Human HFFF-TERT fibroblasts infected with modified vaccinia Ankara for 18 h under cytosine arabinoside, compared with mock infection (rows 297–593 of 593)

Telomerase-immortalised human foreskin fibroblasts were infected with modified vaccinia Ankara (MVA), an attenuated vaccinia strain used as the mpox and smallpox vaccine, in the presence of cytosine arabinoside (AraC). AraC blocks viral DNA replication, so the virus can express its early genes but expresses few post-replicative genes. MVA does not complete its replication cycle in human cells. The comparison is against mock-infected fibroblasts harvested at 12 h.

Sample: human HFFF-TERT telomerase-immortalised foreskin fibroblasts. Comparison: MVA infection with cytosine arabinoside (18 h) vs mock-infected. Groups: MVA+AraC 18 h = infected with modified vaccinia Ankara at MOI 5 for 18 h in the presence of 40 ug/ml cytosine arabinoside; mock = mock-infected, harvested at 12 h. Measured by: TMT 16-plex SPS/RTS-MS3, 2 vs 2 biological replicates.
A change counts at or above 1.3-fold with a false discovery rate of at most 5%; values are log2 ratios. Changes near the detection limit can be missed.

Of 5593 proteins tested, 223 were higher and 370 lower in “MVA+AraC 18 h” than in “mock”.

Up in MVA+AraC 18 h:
Interleukin-1 receptor accessory protein (IL1RAP) [Q9NPH3]: +1.1, 2/2 agree; Complement C3 (C3) [P01024]: +1.1, 2/2 agree; Tropomodulin-2 (TMOD2) [Q9NZR1]: +1.1, 2/2 agree; Transcription factor Jun (JUN) [P05412]: +1.1, 2/2 agree; Proto-oncogene c-Rel (REL) [Q04864]: +1.0, 2/2 agree; Probable JmjC domain-containing histone demethylation protein 2C (JMJD1C) [Q15652]: +1.0, 2/2 agree; Ephrin type-A receptor 4 (EPHA4) [P54764]: +0.9, 2/2 agree; Cytoplasmic polyadenylation element-binding protein 2 (CPEB2) [Q7Z5Q1]: +0.9, 2/2 agree; CCAAT/enhancer-binding protein delta (CEBPD) [P49716]: +0.9, 2/2 agree; Heat shock 70 kDa protein 13 (HSPA13) [P48723]: +0.9, 2/2 agree; GTP-binding protein Rit1 (RIT1) [Q92963]: +0.9, 2/2 agree; Sterile alpha motif domain-containing protein 9 (SAMD9) [Q5K651]: +0.9, 2/2 agree; Tetratricopeptide repeat protein 33 (TTC33) [Q6PID6]: +0.9, 2/2 agree; Leucine-rich repeats and immunoglobulin-like domains protein 2 (LRIG2) [O94898]: +0.9, 2/2 agree; Periostin (POSTN) [Q15063]: +0.8, 2/2 agree; Phosphatidylinositol 4-phosphate 5-kinase type-1 alpha (PIP5K1A) [Q99755]: +0.8, 2/2 agree; F-box only protein 30 (FBXO30) [Q8TB52]: +0.8, 2/2 agree; BTB/POZ domain-containing protein KCTD5 (KCTD5) [Q9NXV2]: +0.8, 2/2 agree; Rhophilin-2 (RHPN2) [Q8IUC4]: +0.8, 2/2 agree; MORC family CW-type zinc finger protein 3 (MORC3) [Q14149]: +0.8, 2/2 agree; CCN family member 1 (CCN1) [O00622]: +0.8, 2/2 agree; Cytoplasmic 60S subunit biogenesis factor ZNF622 (ZNF622) [Q969S3]: +0.8, 2/2 agree; Lysine-specific demethylase 3A (KDM3A) [Q9Y4C1]: +0.7, 2/2 agree; Cyclin-dependent kinase 17 (CDK17) [Q00537]: +0.7, 2/2 agree; Telomeric repeat-binding factor 2-interacting protein 1 (TERF2IP) [Q9NYB0]: +0.7, 2/2 agree; Serine/threonine-protein kinase RIO2 (RIOK2) [Q9BVS4]: +0.7, 2/2 agree; B-cell lymphoma/leukemia 10 (BCL10) [O95999]: +0.7, 2/2 agree.
Pentraxin-related protein PTX3 (PTX3) [P26022]: +0.7, 2/2 agree; Conserved oligomeric Golgi complex subunit 6 (COG6) [Q9Y2V7]: +0.7, 2/2 agree; Pre-mRNA-splicing factor SYF2 (SYF2) [O95926]: +0.7, 2/2 agree; 3'-5' exoribonuclease HELZ2 (HELZ2) [Q9BYK8]: +0.6, 2/2 agree; Complement decay-accelerating factor (CD55) [P08174]: +0.6, 2/2 agree; Protein ECT2 (ECT2) [Q9H8V3]: +0.6, 2/2 agree; Protein XRP2 (RP2) [O75695]: +0.6, 2/2 agree; RNA-binding protein 5 (RBM5) [P52756]: +0.6, 2/2 agree; Terminal nucleotidyltransferase 5A (TENT5A) [Q96IP4]: +0.6, 2/2 agree; Transcription factor JunB (JUNB) [P17275]: +0.6, 2/2 agree; Endoplasmic reticulum chaperone BiP (HSPA5) [P11021]: +0.6, 2/2 agree; Protein HEXIM1 (HEXIM1) [O94992]: +0.6, 2/2 agree; Divergent protein kinase domain 2A (DIPK2A) [Q8NDZ4]: +0.6, 2/2 agree; AF4/FMR2 family member 4 (AFF4) [Q9UHB7]: +0.6, 2/2 agree; F-box/WD repeat-containing protein 11 (FBXW11) [Q9UKB1]: +0.5, 2/2 agree; Dual serine/threonine and tyrosine protein kinase (DSTYK) [Q6XUX3]: +0.5, 2/2 agree; mRNA-decapping enzyme 1A (DCP1A) [Q9NPI6]: +0.5, 2/2 agree; RNA-binding protein 7 (RBM7) [Q9Y580]: +0.5, 2/2 agree; Guanine nucleotide-binding protein subunit alpha-13 (GNA13) [Q14344]: +0.5, 2/2 agree; Histone H1.4 (H1-4) [P10412]: +0.5, 2/2 agree; Ras-related protein Rab-9B (RAB9B) [Q9NP90]: +0.5, 2/2 agree; Probable RNA-binding protein EIF1AD (EIF1AD) [Q8N9N8]: +0.5, 2/2 agree; Splicing regulator SDE2 (SDE2) [Q6IQ49]: +0.5, 2/2 agree; Transcription initiation factor IIB (GTF2B) [Q00403]: +0.5, 2/2 agree; Metaxin-3 (MTX3) [Q5HYI7]: +0.5, 2/2 agree; Peptidyl-prolyl cis-trans isomerase-like 4 (PPIL4) [Q8WUA2]: +0.5, 2/2 agree; Charged multivesicular body protein 1b (CHMP1B) [Q7LBR1]: +0.5, 2/2 agree.
Intercellular adhesion molecule 1 (ICAM1) [P05362]: +0.4, 2/2 agree; ADP-ribosylation factor-like protein 15 (ARL15) [Q9NXU5]: +0.4, 2/2 agree; ORC ubiquitin ligase 1 (OBI1) [Q5W0B1]: +0.4, 2/2 agree; Ras-related protein Rab-9A (RAB9A) [P51151]: +0.4, 2/2 agree; Mediator of RNA polymerase II transcription subunit 17 (MED17) [Q9NVC6]: +0.4, 2/2 agree; Vacuolar protein sorting-associated protein 4B (VPS4B) [O75351]: +0.4, 2/2 agree; Glycogenin-1 (GYG1) [P46976]: +0.4, 2/2 agree; Nicotinamide phosphoribosyltransferase (NAMPT) [P43490]: +0.4, 2/2 agree; Casein kinase II subunit alpha' (CSNK2A2) [P19784]: +0.4, 2/2 agree; DnaJ homolog subfamily A member 1 (DNAJA1) [P31689]: +0.4, 2/2 agree; Tenascin (TNC) [P24821]: +0.4, 2/2 agree; Cytochrome b-c1 complex subunit Rieske, mitochondrial (UQCRFS1) [P47985]: +0.4, 2/2 agree; Golgi phosphoprotein 3-like (GOLPH3L) [Q9H4A5]: +0.4, 2/2 agree; Stromal cell-derived factor 2-like protein 1 (SDF2L1) [Q9HCN8]: +0.4, 2/2 agree; Integrin alpha-2 (ITGA2) [P17301]: +0.4, 2/2 agree; Deubiquitinating protein VCPIP1 (VCPIP1) [Q96JH7]: +0.4, 2/2 agree; DNA ligase 4 (LIG4) [P49917]: +0.4, 2/2 agree; Protein transport protein Sec61 subunit alpha isoform 1 (SEC61A1) [P61619]: +0.4, 2/2 agree; CD9 antigen (CD9) [P21926]: +0.4, 2/2 agree; NPC intracellular cholesterol transporter 1 (NPC1) [O15118]: +0.4, 2/2 agree; Caveolin-1 (CAV1) [Q03135]: +0.4, 2/2 agree.

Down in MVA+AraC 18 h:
Tumor necrosis factor receptor superfamily member 1A (TNFRSF1A) [P19438]: -0.7, 2/2 agree; Thymidylate synthase (TYMS) [P04818]: -0.7, 2/2 agree; Protein C10 (C12orf57) [Q99622]: -0.7, 2/2 agree; Baculoviral IAP repeat-containing protein 5 (BIRC5) [O15392]: -0.7, 2/2 agree; UBX domain-containing protein 6 (UBXN6) [Q9BZV1]: -0.7, 2/2 agree; Glutamine synthetase (GLUL) [P15104]: -0.7, 2/2 agree; Protein Shroom3 (SHROOM3) [Q8TF72]: -0.7, 2/2 agree; Collagen alpha-1(VI) chain (COL6A1) [P12109]: -0.7, 2/2 agree; Protein bicaudal C homolog 1 (BICC1) [Q9H694]: -0.7, 2/2 agree; EF-hand domain-containing protein D1 (EFHD1) [Q9BUP0]: -0.7, 2/2 agree; Lysyl oxidase homolog 2 (LOXL2) [Q9Y4K0]: -0.7, 2/2 agree; Interleukin-6 receptor subunit beta (IL6ST) [P40189]: -0.7, 2/2 agree; Receptor-type tyrosine-protein phosphatase S (PTPRS) [Q13332]: -0.7, 2/2 agree; Centrosomal protein of 128 kDa (CEP128) [Q6ZU80]: -0.7, 2/2 agree; Disintegrin and metalloproteinase domain-containing protein 9 (ADAM9) [Q13443]: -0.7, 2/2 agree; Borealin (CDCA8) [Q53HL2]: -0.7, 2/2 agree; Lactadherin (MFGE8) [Q08431]: -0.7, 2/2 agree; TraB domain-containing protein (TRABD) [Q9H4I3]: -0.7, 2/2 agree; Mediator of RNA polymerase II transcription subunit 29 (MED29) [Q9NX70]: -0.7, 2/2 agree; Cytochrome c oxidase assembly factor 4 homolog, mitochondrial (COA4) [Q9NYJ1]: -0.7, 2/2 agree; Plasma alpha-L-fucosidase (FUCA2) [Q9BTY2]: -0.7, 2/2 agree.
Arylsulfatase K (ARSK) [Q6UWY0]: -0.7, 2/2 agree; Ubiquitin-conjugating enzyme E2 T (UBE2T) [Q9NPD8]: -0.7, 2/2 agree; NudC domain-containing protein 3 (NUDCD3) [Q8IVD9]: -0.7, 2/2 agree; Transforming growth factor beta-1 proprotein (TGFB1) [P01137]: -0.7, 2/2 agree; Ubiquitin carboxyl-terminal hydrolase 11 (USP11) [P51784]: -0.7, 2/2 agree; Nucleobindin-1 (NUCB1) [Q02818]: -0.7, 2/2 agree; Mortality factor 4-like protein 2 (MORF4L2) [Q15014]: -0.7, 2/2 agree; TNF receptor-associated factor 5 (TRAF5) [O00463]: -0.7, 2/2 agree; Ubiquitin-conjugating enzyme E2 E3 (UBE2E3) [Q969T4]: -0.7, 2/2 agree; cAMP-dependent protein kinase type I-alpha regulatory subunit (PRKAR1A) [P10644]: -0.7, 2/2 agree; GTPase Era, mitochondrial (ERAL1) [O75616]: -0.7, 2/2 agree; G-rich sequence factor 1 (GRSF1) [Q12849]: -0.7, 2/2 agree; Dihydrofolate reductase (DHFR) [P00374]: -0.7, 2/2 agree; Ubiquitin-conjugating enzyme E2 J2 (UBE2J2) [Q8N2K1]: -0.7, 2/2 agree; Stromal cell-derived factor 1 (CXCL12) [P48061]: -0.7, 2/2 agree; Myocyte-specific enhancer factor 2D (MEF2D) [Q14814]: -0.6, 2/2 agree; RNA polymerase II elongation factor ELL2 (ELL2) [O00472]: -0.6, 2/2 agree; Hepatocyte growth factor receptor (MET) [P08581]: -0.6, 2/2 agree; Nuclear receptor corepressor 2 (NCOR2) [Q9Y618]: -0.6, 2/2 agree; DNA-directed RNA polymerases I, II, and III subunit RPABC5 (POLR2L) [P62875]: -0.6, 2/2 agree; Collagen alpha-3(VI) chain (COL6A3) [P12111]: -0.6, 2/2 agree.
Serine/threonine-protein kinase PLK1 (PLK1) [P53350]: -0.6, 2/2 agree; Squalene monooxygenase (SQLE) [Q14534]: -0.6, 2/2 agree; Putative monooxygenase p33MONOX (KIAA1191) [Q96A73]: -0.6, 2/2 agree; Ubiquitin carboxyl-terminal hydrolase BAP1 (BAP1) [Q92560]: -0.6, 2/2 agree; cAMP-dependent protein kinase type I-beta regulatory subunit (PRKAR1B) [P31321]: -0.6, 2/2 agree; Sterol 26-hydroxylase, mitochondrial (CYP27A1) [Q02318]: -0.6, 2/2 agree; Zinc finger CCHC-type and RNA-binding motif-containing protein 1 (ZCRB1) [Q8TBF4]: -0.6, 2/2 agree; Prolyl 3-hydroxylase OGFOD1 (OGFOD1) [Q8N543]: -0.6, 2/2 agree; Serine/threonine-protein kinase Chk1 (CHEK1) [O14757]: -0.6, 2/2 agree; Histone-lysine N-methyltransferase NSD2 (NSD2) [O96028]: -0.6, 2/2 agree; CGG triplet repeat-binding protein 1 (CGGBP1) [Q9UFW8]: -0.6, 2/2 agree; SPATS2-like protein (SPATS2L) [Q9NUQ6]: -0.6, 2/2 agree; Protein FAM83G (FAM83G) [A6ND36]: -0.6, 2/2 agree; Glutaredoxin-2, mitochondrial (GLRX2) [Q9NS18]: -0.6, 2/2 agree; Ubiquitin carboxyl-terminal hydrolase 1 (USP1) [O94782]: -0.6, 2/2 agree; Nuclear receptor subfamily 2 group C member 1 (NR2C1) [P13056]: -0.6, 2/2 agree; Spindlin-1 (SPIN1) [Q9Y657]: -0.6, 2/2 agree; E3 ubiquitin-protein ligase TRIM56 (TRIM56) [Q9BRZ2]: -0.6, 2/2 agree; Follistatin (FST) [P19883]: -0.6, 2/2 agree; Prenylated Rab acceptor protein 1 (RABAC1) [Q9UI14]: -0.6, 2/2 agree; Bromodomain adjacent to zinc finger domain protein 2A (BAZ2A) [Q9UIF9]: -0.6, 2/2 agree.
Paired amphipathic helix protein Sin3b (SIN3B) [O75182]: -0.6, 2/2 agree; Casein kinase I isoform epsilon (CSNK1E) [P49674]: -0.6, 2/2 agree; Ribosomal protein S6 kinase alpha-4 (RPS6KA4) [O75676]: -0.6, 2/2 agree; Iron-sulfur cluster assembly enzyme ISCU (ISCU) [Q9H1K1]: -0.6, 2/2 agree; Unconventional myosin-X (MYO10) [Q9HD67]: -0.6, 2/2 agree; Ribonucleoprotein PTB-binding 1 (RAVER1) [Q8IY67]: -0.6, 2/2 agree; E3 ubiquitin-protein ligase RNF114 (RNF114) [Q9Y508]: -0.6, 2/2 agree; Centrosomal protein of 63 kDa (CEP63) [Q96MT8]: -0.6, 2/2 agree; Chondroitin sulfate glucuronyltransferase (CHPF2) [Q9P2E5]: -0.6, 2/2 agree; Peroxiredoxin-like 2C (PRXL2C) [Q7RTV5]: -0.6, 2/2 agree; Ornithine aminotransferase, mitochondrial (OAT) [P04181]: -0.6, 2/2 agree; E3 ubiquitin-protein ligase RING2 (RNF2) [Q99496]: -0.6, 2/2 agree; Transcription factor BTF3 (BTF3) [P20290]: -0.6, 2/2 agree; Zinc phosphodiesterase ELAC protein 2 (ELAC2) [Q9BQ52]: -0.6, 2/2 agree; Protein zyg-11 homolog B (ZYG11B) [Q9C0D3]: -0.6, 2/2 agree; E3 ubiquitin-protein ligase RNF34 (RNF34) [Q969K3]: -0.6, 2/2 agree; Cyclin-dependent kinase 1 (CDK1) [P06493]: -0.6, 2/2 agree; Ribosomal RNA processing protein 36 homolog (RRP36) [Q96EU6]: -0.6, 2/2 agree; Acireductone dioxygenase (ADI1) [Q9BV57]: -0.6, 2/2 agree; Uncharacterized protein C1orf198 (C1orf198) [Q9H425]: -0.6, 2/2 agree; Ribosomal protein S6 kinase alpha-5 (RPS6KA5) [O75582]: -0.6, 2/2 agree.
Phosphatidylinositol 4-kinase beta (PI4KB) [Q9UBF8]: -0.6, 2/2 agree; E3 ubiquitin-protein ligase makorin-2 (MKRN2) [Q9H000]: -0.6, 2/2 agree; Suppressor of fused homolog (SUFU) [Q9UMX1]: -0.6, 2/2 agree; Matrix metalloproteinase-14 (MMP14) [P50281]: -0.6, 2/2 agree; HMG box transcription factor BBX (BBX) [Q8WY36]: -0.6, 2/2 agree; Optineurin (OPTN) [Q96CV9]: -0.6, 2/2 agree; Microtubule nucleation factor SSNA1 (SSNA1) [O43805]: -0.6, 2/2 agree; Vascular endothelial growth factor receptor 1 (FLT1) [P17948]: -0.6, 2/2 agree; Transcriptional adapter 3 (TADA3) [O75528]: -0.6, 2/2 agree; E3 ubiquitin-protein ligase MARCHF6 (MARCHF6) [O60337]: -0.6, 2/2 agree; RelA-associated inhibitor (PPP1R13L) [Q8WUF5]: -0.6, 2/2 agree; GDP-fucose protein O-fucosyltransferase 2 (POFUT2) [Q9Y2G5]: -0.6, 2/2 agree; Leucine-rich repeat-containing protein 41 (LRRC41) [Q15345]: -0.6, 2/2 agree; FAST kinase domain-containing protein 4 (TBRG4) [Q969Z0]: -0.6, 2/2 agree; YTH domain-containing family protein 2 (YTHDF2) [Q9Y5A9]: -0.5, 2/2 agree; Cyclin-dependent kinases regulatory subunit 1 (CKS1B) [P61024]: -0.5, 2/2 agree; Protein TASOR 2 (TASOR2) [Q5VWN6]: -0.5, 2/2 agree; PIN2/TERF1-interacting telomerase inhibitor 1 (PINX1) [Q96BK5]: -0.5, 2/2 agree; Lysosomal acid lipase/cholesteryl ester hydrolase (LIPA) [P38571]: -0.5, 2/2 agree; Ribosomal RNA-processing protein 7 homolog A (RRP7A) [Q9Y3A4]: -0.5, 2/2 agree; Methionine synthase (MTR) [Q99707]: -0.5, 2/2 agree.
Y-box-binding protein 3 (YBX3) [P16989]: -0.5, 2/2 agree; Caprin-1 (CAPRIN1) [Q14444]: -0.5, 2/2 agree; Probable helicase senataxin (SETX) [Q7Z333]: -0.5, 2/2 agree; Sialidase-1 (NEU1) [Q99519]: -0.5, 2/2 agree; Helicase-like transcription factor (HLTF) [Q14527]: -0.5, 2/2 agree; E3 ubiquitin-protein ligase RING1 (RING1) [Q06587]: -0.5, 2/2 agree; Glutathione S-transferase Mu 4 (GSTM4) [Q03013]: -0.5, 2/2 agree; Inositol-tetrakisphosphate 1-kinase (ITPK1) [Q13572]: -0.5, 2/2 agree; E3 ubiquitin-protein ligase HECTD3 (HECTD3) [Q5T447]: -0.5, 2/2 agree; CREB-binding protein (CREBBP) [Q92793]: -0.5, 2/2 agree; A-kinase anchor protein 11 (AKAP11) [Q9UKA4]: -0.5, 2/2 agree; Lysosomal phospholipase A and acyltransferase (PLA2G15) [Q8NCC3]: -0.5, 2/2 agree; Lanosterol 14-alpha demethylase (CYP51A1) [Q16850]: -0.5, 2/2 agree; Ubiquitin carboxyl-terminal hydrolase 33 (USP33) [Q8TEY7]: -0.5, 2/2 agree; MAP7 domain-containing protein 3 (MAP7D3) [Q8IWC1]: -0.5, 2/2 agree; Mediator of RNA polymerase II transcription subunit 25 (MED25) [Q71SY5]: -0.5, 2/2 agree; Neuronal calcium sensor 1 (NCS1) [P62166]: -0.5, 2/2 agree; Uridine-cytidine kinase 2 (UCK2) [Q9BZX2]: -0.5, 2/2 agree; Ligand-dependent nuclear receptor-interacting factor 1 (LRIF1) [Q5T3J3]: -0.5, 2/2 agree; DDB1- and CUL4-associated factor 8 (DCAF8) [Q5TAQ9]: -0.5, 2/2 agree; Tyrosine-protein phosphatase non-receptor type 13 (PTPN13) [Q12923]: -0.5, 2/2 agree.
Histone deacetylase 7 (HDAC7) [Q8WUI4]: -0.5, 2/2 agree; Trophinin (TRO) [Q12816]: -0.5, 2/2 agree; Prolow-density lipoprotein receptor-related protein 1 (LRP1) [Q07954]: -0.5, 2/2 agree; Tensin-2 (TNS2) [Q63HR2]: -0.5, 2/2 agree; SH3 domain-binding protein 5-like (SH3BP5L) [Q7L8J4]: -0.5, 2/2 agree; Chitinase domain-containing protein 1 (CHID1) [Q9BWS9]: -0.5, 2/2 agree; Centrosome-associated protein CEP250 (CEP250) [Q9BV73]: -0.5, 2/2 agree; Prolyl 4-hydroxylase subunit alpha-2 (P4HA2) [O15460]: -0.5, 2/2 agree; Transcriptional-regulating factor 1 (TRERF1) [Q96PN7]: -0.5, 2/2 agree; Double-stranded RNA-binding protein Staufen homolog 2 (STAU2) [Q9NUL3]: -0.5, 2/2 agree; DNA replication complex GINS protein PSF2 (GINS2) [Q9Y248]: -0.5, 2/2 agree; Golgi integral membrane protein 4 (GOLIM4) [O00461]: -0.5, 2/2 agree; DNA polymerase delta subunit 3 (POLD3) [Q15054]: -0.5, 2/2 agree; Kinesin-like protein KIF20B (KIF20B) [Q96Q89]: -0.5, 2/2 agree; Trafficking protein particle complex subunit 5 (TRAPPC5) [Q8IUR0]: -0.5, 2/2 agree; Serine/arginine-rich splicing factor 5 (SRSF5) [Q13243]: -0.5, 2/2 agree; Mitofusin-1 (MFN1) [Q8IWA4]: -0.5, 2/2 agree; General transcription factor 3C polypeptide 2 (GTF3C2) [Q8WUA4]: -0.5, 2/2 agree; Clustered mitochondria protein homolog (CLUH) [O75153]: -0.5, 2/2 agree; Breast cancer anti-estrogen resistance protein 3 (BCAR3) [O75815]: -0.5, 2/2 agree; Methyl-CpG-binding domain protein 3 (MBD3) [O95983]: -0.5, 2/2 agree.
Disabled homolog 2 (DAB2) [P98082]: -0.5, 2/2 agree; Gremlin-1 (GREM1) [O60565]: -0.5, 2/2 agree; Protein Smaug homolog 1 (SAMD4A) [Q9UPU9]: -0.5, 2/2 agree; 2-(3-amino-3-carboxypropyl)histidine synthase subunit 1 (DPH1) [Q9BZG8]: -0.5, 2/2 agree; Palmitoyl-protein thioesterase 1 (PPT1) [P50897]: -0.5, 2/2 agree; Vigilin (HDLBP) [Q00341]: -0.5, 2/2 agree; Lysine-rich nucleolar protein 1 (KNOP1) [Q1ED39]: -0.5, 2/2 agree; Dehydrogenase/reductase SDR family member 1 (DHRS1) [Q96LJ7]: -0.5, 2/2 agree; Casein kinase I isoform alpha (CSNK1A1) [P48729]: -0.5, 2/2 agree; Myomegalin (PDE4DIP) [Q5VU43]: -0.5, 2/2 agree; Protein WWC2 (WWC2) [Q6AWC2]: -0.5, 2/2 agree; RNA demethylase ALKBH5 (ALKBH5) [Q6P6C2]: -0.5, 2/2 agree; Sperm-associated antigen 7 (SPAG7) [O75391]: -0.5, 2/2 agree; Glutamyl-tRNA(Gln) amidotransferase subunit B, mitochondrial (GATB) [O75879]: -0.5, 2/2 agree; REST corepressor 1 (RCOR1) [Q9UKL0]: -0.5, 2/2 agree; Dyslexia-associated protein KIAA0319-like protein (KIAA0319L) [Q8IZA0]: -0.5, 2/2 agree; Mitofusin-2 (MFN2) [O95140]: -0.5, 2/2 agree; Mediator of RNA polymerase II transcription subunit 27 (MED27) [Q6P2C8]: -0.5, 2/2 agree; EF-hand domain-containing protein D2 (EFHD2) [Q96C19]: -0.5, 2/2 agree; NPC intracellular cholesterol transporter 2 (NPC2) [P61916]: -0.5, 2/2 agree; DNA ligase 1 (LIG1) [P18858]: -0.5, 2/2 agree.
Zinc finger CCHC domain-containing protein 24 (ZCCHC24) [Q8N2G6]: -0.5, 2/2 agree; SWI/SNF-related matrix-associated actin-dependent regulator of chromatin subfamily A-like protein 1 (SMARCAL1) [Q9NZC9]: -0.4, 2/2 agree; Transcriptional enhancer factor TEF-1 (TEAD1) [P28347]: -0.4, 2/2 agree; Metallothionein-2 (MT2A) [P02795]: -0.4, 2/2 agree; Mapk-regulated corepressor-interacting protein 1 (MCRIP1) [C9JLW8]: -0.4, 2/2 agree; Chromatin assembly factor 1 subunit A (CHAF1A) [Q13111]: -0.4, 2/2 agree; Lysosomal protective protein (CTSA) [P10619]: -0.4, 2/2 agree; Zinc fingers and homeoboxes protein 3 (ZHX3) [Q9H4I2]: -0.4, 2/2 agree; Centriolar coiled-coil protein of 110 kDa (CCP110) [O43303]: -0.4, 2/2 agree; Melanoma-associated antigen D2 (MAGED2) [Q9UNF1]: -0.4, 2/2 agree; Kinesin-like protein KIF23 (KIF23) [Q02241]: -0.4, 2/2 agree; Heat shock protein beta-6 (HSPB6) [O14558]: -0.4, 2/2 agree; E3 ubiquitin-protein ligase TRIM47 (TRIM47) [Q96LD4]: -0.4, 2/2 agree; BAR/IMD domain-containing adapter protein 2 (BAIAP2) [Q9UQB8]: -0.4, 2/2 agree; Adenylate kinase isoenzyme 5 (AK5) [Q9Y6K8]: -0.4, 2/2 agree; Spermatogenesis-associated serine-rich protein 2 (SPATS2) [Q86XZ4]: -0.4, 2/2 agree; Poly(A) polymerase alpha (PAPOLA) [P51003]: -0.4, 2/2 agree; Prosaposin (PSAP) [P07602]: -0.4, 2/2 agree; DNA mismatch repair protein Mlh1 (MLH1) [P40692]: -0.4, 2/2 agree; Histone chaperone ASF1A (ASF1A) [Q9Y294]: -0.4, 2/2 agree; Chromosome-associated kinesin KIF4A (KIF4A) [O95239]: -0.4, 2/2 agree.
Platelet-derived growth factor receptor alpha (PDGFRA) [P16234]: -0.4, 2/2 agree; DNA-directed RNA polymerase II subunit RPB1 (POLR2A) [P24928]: -0.4, 2/2 agree; TRPM8 channel-associated factor 1 (TCAF1) [Q9Y4C2]: -0.4, 2/2 agree; Craniofacial development protein 1 (CFDP1) [Q9UEE9]: -0.4, 2/2 agree; Bifunctional methylenetetrahydrofolate dehydrogenase/cyclohydrolase, mitochondrial (MTHFD2) [P13995]: -0.4, 2/2 agree; Very long chain fatty acid elongase 1 (ELOVL1) [Q9BW60]: -0.4, 2/2 agree; DENN domain-containing protein 3 (DENND3) [A2RUS2]: -0.4, 2/2 agree; Telomerase RNA component interacting RNase (TRIR) [Q9BQ61]: -0.4, 2/2 agree; Pre-B-cell leukemia transcription factor 3 (PBX3) [P40426]: -0.4, 2/2 agree; Breast cancer anti-estrogen resistance protein 1 (BCAR1) [P56945]: -0.4, 2/2 agree; Disks large-associated protein 4 (DLGAP4) [Q9Y2H0]: -0.4, 2/2 agree; Transcriptional repressor p66-beta (GATAD2B) [Q8WXI9]: -0.4, 2/2 agree; E3 ubiquitin-protein ligase PDZRN3 (PDZRN3) [Q9UPQ7]: -0.4, 2/2 agree; Rho guanine nucleotide exchange factor 40 (ARHGEF40) [Q8TER5]: -0.4, 2/2 agree; Sperm-associated antigen 5 (SPAG5) [Q96R06]: -0.4, 2/2 agree; KH domain-containing RNA-binding protein QKI (QKI) [Q96PU8]: -0.4, 2/2 agree; NEDD4-like E3 ubiquitin-protein ligase WWP2 (WWP2) [O00308]: -0.4, 2/2 agree; Stromal membrane-associated protein 2 (SMAP2) [Q8WU79]: -0.4, 2/2 agree; F-BAR and double SH3 domains protein 2 (FCHSD2) [O94868]: -0.4, 2/2 agree; Vacuolar-sorting protein SNF8 (SNF8) [Q96H20]: -0.4, 2/2 agree; Polyubiquitin-C (UBC) [P0CG48]: -0.4, 2/2 agree.
Nucleolar protein 14 (NOP14) [P78316]: -0.4, 2/2 agree; Lysine-specific histone demethylase 1A (KDM1A) [O60341]: -0.4, 2/2 agree; Numb-like protein (NUMBL) [Q9Y6R0]: -0.4, 2/2 agree; Activating transcription factor 7-interacting protein 1 (ATF7IP) [Q6VMQ6]: -0.4, 2/2 agree; Protein ITPRID2 (ITPRID2) [P28290]: -0.4, 2/2 agree; Armadillo repeat-containing protein 6 (ARMC6) [Q6NXE6]: -0.4, 2/2 agree; Methylmalonyl-CoA mutase, mitochondrial (MMUT) [P22033]: -0.4, 2/2 agree; Heat shock factor-binding protein 1 (HSBP1) [O75506]: -0.4, 2/2 agree; Tensin-3 (TNS3) [Q68CZ2]: -0.4, 2/2 agree; Pericentriolar material 1 protein (PCM1) [Q15154]: -0.4, 2/2 agree; WW domain-binding protein 2 (WBP2) [Q969T9]: -0.4, 2/2 agree; Ubiquitin-associated protein 1 (UBAP1) [Q9NZ09]: -0.4, 2/2 agree.